Vaccinia virus Protein OPG067 (OPG067)

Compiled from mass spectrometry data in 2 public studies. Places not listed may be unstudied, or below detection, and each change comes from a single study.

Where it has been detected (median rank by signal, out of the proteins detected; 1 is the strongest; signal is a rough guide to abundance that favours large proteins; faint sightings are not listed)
- HFFF-TERT fibroblasts (Homo sapiens with Vaccinia virus) | no. 3000 of 8100 (1 study)

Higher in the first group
- vaccinia virus 4 h vs 18 h mock — human HFFF-TERT fibroblasts — 12× (n=3)
- vaccinia virus 6 h vs 18 h mock — human HFFF-TERT fibroblasts — 10× (n=3)
- vaccinia virus 8 h vs 18 h mock — human HFFF-TERT fibroblasts — 6.4× (n=3)
- vaccinia virus 12 h vs 18 h mock — human HFFF-TERT fibroblasts — 3.9× (n=3); this study has 3 more such comparisons
- vvDD-IL15 vaccinia virus infection vs mock — human PANC-1 pancreatic carcinoma cells — 4.8× (n=4)
- vvDD-IL2 vaccinia virus infection vs mock — human PANC-1 pancreatic carcinoma cells — 3.4× (n=4)